# L,D-TPase catalytic domain-containing protein (PA0732), Pseudomonas aeruginosa

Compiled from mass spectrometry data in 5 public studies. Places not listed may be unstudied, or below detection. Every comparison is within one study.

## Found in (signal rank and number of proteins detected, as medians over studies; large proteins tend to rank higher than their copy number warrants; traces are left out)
- cultured cells (Pseudomonas aeruginosa with Pseudomonas phage WCHPA-P1) [no. 2000 of 3400 (1 study)]
- cultured cells [no. 2200 of 3900 (3 studies, 1200 to 2200)]

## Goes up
- oxaborole-resistant mutant 5 vs wild type, in Pseudomonas aeruginosa cultured in LB medium to early stationary phase: 2.9x (n=4)
- oxaborole-resistant mutant 7 vs wild type, in Pseudomonas aeruginosa cultured in LB medium to early stationary phase: 2.8x (n=4)
- oxaborole-resistant mutant 10 vs wild type, in Pseudomonas aeruginosa cultured in LB medium to early stationary phase: 2.6x (n=4)
- oxaborole-resistant mutant 11 vs wild type, in Pseudomonas aeruginosa cultured in LB medium to early stationary phase: 3.5x (n=4)